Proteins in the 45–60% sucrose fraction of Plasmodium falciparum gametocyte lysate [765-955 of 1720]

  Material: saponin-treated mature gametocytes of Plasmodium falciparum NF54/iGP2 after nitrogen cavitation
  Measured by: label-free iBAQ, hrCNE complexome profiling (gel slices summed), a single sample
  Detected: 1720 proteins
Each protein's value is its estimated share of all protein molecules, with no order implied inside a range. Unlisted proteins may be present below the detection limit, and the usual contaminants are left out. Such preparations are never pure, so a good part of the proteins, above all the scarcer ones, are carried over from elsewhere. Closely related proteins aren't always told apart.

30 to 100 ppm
  Adss (Adenylosuccinate synthetase) [Q8IDF6]
  FKBP35 (Peptidyl-prolyl cis-trans isomerase FKBP35) [Q8I4V8]
  GAK (GTP:AMP phosphotransferase) [Q8I1T1]
  GBP130 (Glycophorin-binding protein 130) [Q8I6U8]
  GMPS (GMP synthase [glutamine-hydrolyzing]) [Q8IJR9]
  GR (Glutathione reductase) [O15770]
  HOP (Hsp70-Hsp90 organising protein) [Q8ILC1]
  INO1 (Inositol-3-phosphate synthase 1) [Q8I3Y8]
  MyoA (Myosin-A) [Q8IDR3]
  NCR1 (Niemann-Pick type C1-related protein) [Q8I266]
  PDX2 (Pyridoxal 5'-phosphate synthase subunit PDX2) [Q8IIK4]
  PF3D7_0103800 (Actin-related protein) [Q8I2A2]
  PF3D7_0104100 (Putative iron transporter) [Q8I299]
  PF3D7_0111500 (UMP-CMP kinase, putative) [Q8I231]
  PF3D7_0207000 (Merozoite surface protein 4) [Q7KWJ2]
  PF3D7_0207700 (Serine repeat antigen 4) [O96164]
  PF3D7_0210300 (Monocarboxylate transporter, putative) [O96186]
  PF3D7_0210700 (Syntaxin, Qa-SNARE family) [O96189]
  PF3D7_0212300 (Eukaryotic peptide chain release factor subunit 1) [O96203]
  PF3D7_0213500 (Tetratricopeptide repeat protein, putative) [O96215]
  PF3D7_0215700 (DNA-directed RNA polymerase subunit beta) [O96236]
  PF3D7_0217900 (HotDog ACOT-type domain-containing protein) [O96259]
  PF3D7_0220000 (Liver stage antigen 3) [O96275]
  PF3D7_0306200 (Activator of Hsp90 ATPase) [O97244]
  PF3D7_0306900 (40S ribosomal protein S23, putative) [O97248]
  PF3D7_0309500 (Asparagine synthetase [glutamine-hydrolyzing], putative) [O77330]
  PF3D7_0310300 (Phosphoglycerate mutase, putative) [C0H469]
  PF3D7_0310800 (Uncharacterized protein) [O77359]
  PF3D7_0323800 (Uncharacterized protein) [O97306]
  PF3D7_0402100 (PRESAN domain-containing protein) [Q8I205]
  PF3D7_0404300 (RanBD1 domain-containing protein) [Q8I1Y6]
  PF3D7_0414900 (Armadillo-domain containing rhoptry protein) [C0H4A5]
  PF3D7_0419500 (Uncharacterized protein) [Q8I1P2]
  PF3D7_0422100 (Transmembrane emp24 domain-containing protein, putative) [Q8IFP5]
  PF3D7_0500800 (Mature parasite-infected erythrocyte surface antigen) [Q8I492]
  PF3D7_0505700 (Uncharacterized protein) [Q8I445]
  PF3D7_0515600 (Uncharacterized protein) [Q8I3V2]
  PF3D7_0516900 (60S ribosomal protein L2) [Q8I3T9]
  PF3D7_0517700 (Eukaryotic translation initiation factor 3 subunit B) [Q8I3T1]
  PF3D7_0520600 (Bis(5-nucleosyl)-tetraphosphatase [asymmetrical]) [C0H4F3]
  PF3D7_0523600 (GINS subunit domain-containing protein) [A0A5K1K8Q3]
  PF3D7_0528200 (Eukaryotic translation initiation factor 3 subunit E) [Q8I3I5]
  PF3D7_0612100 (Eukaryotic translation initiation factor 3 subunit L) [C6KSW5]
  PF3D7_0619500 (Acyl-CoA synthetase) [C6KT35]
  PF3D7_0621100 (Uncharacterized protein) [C6KT49]
  PF3D7_0622800 (Leucine--tRNA ligase) [C6KT64]
  PF3D7_0626100 (Oxidoreductase, short-chain dehydrogenase family, putative) [C6KT97]
  PF3D7_0626600 (Uncharacterized protein) [C6KTA2]
  PF3D7_0717000 (Uncharacterized protein) [A0A143ZVX7]
  PF3D7_0720400 (Apoptosis-inducing factor, putative) [Q8IBP8]
  PF3D7_0720500 (Uncharacterized protein) [C0H4N9]
  PF3D7_0721100 (Uncharacterized protein) [Q8IBP0]
  PF3D7_0723600 (Proteasome assembly chaperone 4, putative) [Q8IBL7]
  PF3D7_0731800 (Alpha/beta hydrolase, putative) [C0H4Q4]
  PF3D7_0800600 (PRESAN domain-containing protein) [Q8IAK5]
  PF3D7_0801800 (Mannose-6-phosphate isomerase) [Q8IAL6]
  PF3D7_0806500 (DnaJ protein, putative) [Q8IAQ5]
  PF3D7_0810000 (Acyl-CoA binding protein, putative) [Q8IAT5]
  PF3D7_0810500 (Protein phosphatase PPM7, putative) [Q8IAU0]
  PF3D7_0810600 (ATP-dependent RNA helicase DBP1, putative) [Q8IAU1]
  PF3D7_0813200 (CS domain protein, putative) [Q8IAW7]
  PF3D7_0815600 (Eukaryotic translation initiation factor 3 subunit G) [Q8IAZ3]
  PF3D7_0816400 (EF-hand calcium-binding domain-containing protein, putative) [C0H4U9]
  PF3D7_0828900 (Uncharacterized protein) [Q8IBC0]
  PF3D7_0831700 (Heat shock protein 70) [K7NTP5]
  PF3D7_0903600.1 (Uncharacterized protein) [A0A143ZVB6]
  PF3D7_0908300.2 (DUF1084 domain-containing protein) [A0A143ZZP8]
  PF3D7_0912900 (26S proteasome regulatory subunit RPN8, putative) [Q8I323]
  PF3D7_0915000 (Type II NADH:ubiquinone oxidoreductase) [Q8I302]
  PF3D7_0918300 (Eukaryotic translation initiation factor 3 subunit F, putative) [Q8I2X0]
  PF3D7_0920800 (Inosine-5-monophosphate dehydrogenase) [Q8I2U5]
  PF3D7_0921000.1 (Ubiquitin-conjugating enzyme E2, putative) [Q8I2U3]
  PF3D7_0922200 (S-adenosylmethionine synthase) [Q7K6A4]
  PF3D7_0928900 (Guanylate kinase) [Q8I2M1]
  PF3D7_0931800 (Proteasome subunit beta type-6, putative) [Q8I0U7]
  PF3D7_0936800 (PRESAN domain-containing protein) [Q8I2F2]
  PF3D7_1001000 (Plasmodium RESA N-terminal domain-containing protein) [Q8IK27]
  PF3D7_1001200 (Acyl-CoA binding protein, isoform 2, ACBP2) [Q8IK24]
  PF3D7_1002100 (EMP1-trafficking protein) [Q8IK15]
  PF3D7_1002400.2 (Transformer-2 protein homolog beta, putative) [A0A143ZX28]
  PF3D7_1003800 (U5 small nuclear ribonucleoprotein component, putative) [Q8IJZ9]
  PF3D7_1007900 (Eukaryotic translation initiation factor 3 subunit D) [Q8IJW4]
  PF3D7_1008800 (Nucleolar protein 5, putative) [Q8IJV7]
  PF3D7_1011700 (UV excision repair protein RAD23) [Q8IJS8]
  PF3D7_1014700 (Prohibitin) [Q8IJP8]
  PF3D7_1017000 (DNA polymerase) [Q7KQL4]
  PF3D7_1017900 (26S proteasome regulatory subunit p55, putative) [Q8IJM0]
  PF3D7_1019900 (Autophagy-related protein) [Q8IJK2]
  PF3D7_1020100 (Dynein light chain roadblock) [C6S3D2]
  PF3D7_1022400 (Serine/arginine-rich splicing factor 4) [Q8IJI0]
  PF3D7_1023000 (Uncharacterized protein) [Q8IJH5]
  PF3D7_1027300 (Peroxiredoxin) [Q8IJD0]
  PF3D7_1029200 (WD repeat-containing protein, putative) [Q8IJB3]
  PF3D7_1030500 (26S proteasome regulatory subunit RPN9, putative) [Q8IJA0]
  PF3D7_1032800 (Protein phosphatase 1 regulatory subunit 7) [C6S3E1]
  PF3D7_1033700 (Bromodomain protein 1) [Q8IJ72]
  PF3D7_1034400 (Succinate dehydrogenase [ubiquinone] flavoprotein subunit, mitochondrial) [Q8IJ66]
  PF3D7_1035400 (Merozoite surface protein 3) [Q8IJ55]
  PF3D7_1035700 (Duffy binding-like merozoite surface protein) [Q8IJ52]
  PF3D7_1036800 (Acetyl-CoA transporter, putative) [Q8IJ40]
  PF3D7_1105300 (Uncharacterized protein) [Q8IIU9]
  PF3D7_1108700 (DnaJ homolog subfamily C member 16) [Q8IIR6]
  PF3D7_1110500 (Vacuolar protein sorting-associated protein 35) [Q8IIQ6]
  PF3D7_1110700 (Actin-like protein, putative) [A0A143ZXR3]
  PF3D7_1111900 (Ubiquitinyl hydrolase 1) [Q8IIP4]
  PF3D7_1119000 (Acyl-CoA-binding protein, putative) [Q8IIH7]
  PF3D7_1121000 (Palmitoyltransferase) [Q8IIF7]
  PF3D7_1121800 (Peptidase M16, putative) [Q8IIE8]
  PF3D7_1123500 (Golgi protein 2) [Q8IIC8]
  PF3D7_1124600 (Ethanolamine kinase) [Q8IIB7]
  PF3D7_1125200 (Ubiquitin-like domain-containing protein) [A0A143ZYV5]
  PF3D7_1126900 (Sm protein F) [Q8II94]
  PF3D7_1128100 (Prefoldin subunit 5, putative) [Q8II82]
  PF3D7_1128300 (ATP-dependent 6-phosphofructokinase) [Q8II80]
  PF3D7_1129200 (26S proteasome regulatory subunit RPN7, putative) [Q8II71]
  PF3D7_1131100 (Serpentine receptor, putative) [Q8II53]
  PF3D7_1134500 (GPI inositol-deacylase) [Q8II19]
  PF3D7_1136300 (Tudor staphylococcal nuclease) [Q8II01]
  PF3D7_1142600 (60S ribosomal protein L35ae, putative) [Q8IHT9]
  PF3D7_1201000 (Plasmodium RESA N-terminal domain-containing protein) [Q8I635]
  PF3D7_1202100.1 (SRAP domain-containing protein, putative) [Q8I624]
  PF3D7_1202900 (High mobility group protein B1) [Q8I616]
  PF3D7_1205700 (Targeted glyoxalase II) [Q8I5Y8]
  PF3D7_1209700 (Transmembrane protein) [Q8I5V2]
  PF3D7_1209900 (ABC transporter B family member 7, putative) [Q8I5V0]
  PF3D7_1210100 (Syntaxin, Qa-SNARE family) [Q8I5U8]
  PF3D7_1211700 (DNA helicase) [Q8I5T4]
  PF3D7_1212700 (Eukaryotic translation initiation factor 3 subunit A) [Q8I5S6]
  PF3D7_1215400 (Uncharacterized protein) [Q8I5Q2]
  PF3D7_1218600 (Arginine--tRNA ligase) [Q8I5M2]
  PF3D7_1221200 (Uncharacterized protein) [Q8I5K1]
  PF3D7_1230700 (Protein transport protein SEC13) [Q8I5B3]
  PF3D7_1236000 (Vesicle transport v-SNARE protein VTI1, putative) [Q8I563]
  PF3D7_1241700 (Replication factor C subunit 4, putative) [Q8I512]
  PF3D7_1242800 (Rab GDP dissociation inhibitor) [Q8I501]
  PF3D7_1244800 (Translation machinery-associated protein 46, putative) [Q8I4Y3]
  PF3D7_1306400 (26S protease regulatory subunit 10B, putative) [Q8IEQ1]
  PF3D7_1308200 (Carbamoyl phosphate synthetase) [Q8IEN3]
  PF3D7_1308300 (40S ribosomal protein S27) [Q8IEN2]
  PF3D7_1310700 (RNA-binding protein, putative) [Q8IEK9]
  PF3D7_1322800 (Uncharacterized protein) [A0A5K1K836]
  PF3D7_1324400 (PRELI domain-containing protein, putative) [Q8IE73]
  PF3D7_1325600 (Mitochondrial fission 1 protein) [Q8IE63]
  PF3D7_1327800 (Ribose-phosphate pyrophosphokinase, putative) [Q8IE40]
  PF3D7_1333300 (Transmembrane emp24 domain-containing protein, putative) [Q8IDZ5]
  PF3D7_1334200 (Chaperone binding protein, putative) [A0A5K1K963]
  PF3D7_1336900 (Tryptophan--tRNA ligase) [Q8IDW3]
  PF3D7_1338100 (26S proteasome regulatory subunit RPN3, putative) [A0A5K1K9F3]
  PF3D7_1340600 (RNA lariat debranching enzyme, putative) [A0A5K1K8J0]
  PF3D7_1340900 (Phosphate transporter) [Q8IDS7]
  PF3D7_1344100 (TLD domain-containing protein, putative) [C0H5G9]
  PF3D7_1349700 (Peptidase, putative) [Q8IDK2]
  PF3D7_1351100 (Uncharacterized protein) [Q8IDI8]
  PF3D7_1354200 (Phosphoinositide phosphatase SAC1) [Q8IDF9]
  PF3D7_1358000 (Patatin-like phospholipase, putative) [A0A5K1K9G0]
  PF3D7_1363400 (Polyubiquitin binding protein, putative) [A0A5K1K8W0]
  PF3D7_1364800 (DNA-directed RNA polymerases I, II, and III subunit RPABC1, putative) [Q8ID59]
  PF3D7_1367700 (Alanine--tRNA ligase) [Q8ID31]
  PF3D7_1368600 (Mitochondrial import inner membrane translocase subunit TIM9, putative) [Q8ID24]
  PF3D7_1370300 (Membrane associated histidine-rich protein 1) [C0H5L9]
  PF3D7_1409300 (DNA damage-inducible protein 1, putative) [Q8IM03]
  PF3D7_1416900 (Prefoldin subunit 2, putative) [Q8ILS7]
  PF3D7_1417500 (H/ACA ribonucleoprotein complex subunit 4, putative) [Q8ILS0]
  PF3D7_1420600 (Pantothenate kinase 1, putative) [Q8ILP4]
  PF3D7_1421900 (Copper transport protein) [Q8ILN2]
  PF3D7_1425200 (Enoyl-CoA hydratase, putative) [Q8ILL1]
  PF3D7_1426200 (Protein arginine N-methyltransferase 1) [Q8ILK1]
  PF3D7_1426700 (Phosphoenolpyruvate carboxylase) [Q8ILJ7]
  PF3D7_1428000 (Uncharacterized protein) [Q8ILI5]
  PF3D7_1433300 (Chromatin assembly factor 1 P55 subunit, putative) [Q8ILD0]
  PF3D7_1434600 (Methionine aminopeptidase 2) [Q8ILB8]
  PF3D7_1436000 (Glucose-6-phosphate isomerase) [Q8ILA4]
  PF3D7_1436800 (ATP-dependent Clp protease proteolytic subunit) [Q8IL98]
  PF3D7_1445100 (Histidine--tRNA ligase) [Q8IL22]
  PF3D7_1445900 (ATP-dependent RNA helicase DDX5, putative) [Q8IL13]
  PF3D7_1450900 (Acetyl-CoA acetyltransferase, putative) [Q8IKW7]
  PF3D7_1451700 (Calcineurin subunit B) [Q8IKV9]
  PF3D7_1455900 (Polyprenol reductase) [C6S3J5]
  PF3D7_1458700 (Exonuclease V, mitochondrial, putative) [Q8IKP4]
  PF3D7_1461400 (MORN repeat protein, putative) [Q8IKL8]
  PF3D7_1463300 (DNA polymerase alpha subunit B) [Q8IKK3]
  PF3D7_1464600 (Serine/threonine protein phosphatase UIS2, putative) [Q8IKJ1]
  PF3D7_1464900 (ATP-dependent zinc metalloprotease FTSH, putative) [Q8IKI9]
  PF3D7_1472100 (Protein YIPF) [Q8IKB7]
  PFD6 (Probable prefoldin subunit 6) [Q8I3Y6]
  PGK (Phosphoglycerate kinase) [P27362]
  PMT (Phosphoethanolamine N-methyltransferase) [Q8IDQ9]
  prx (1-cys peroxiredoxin) [Q5MYR6]
  Sir2A (NAD-dependent protein deacylase Sir2A) [Q8IE47]
  ZIP1 (Zinc transporter ZIP1) [C6KST8]
  ZIPCO (Putative metal ion transporter ZIPCO) [Q8IJI1]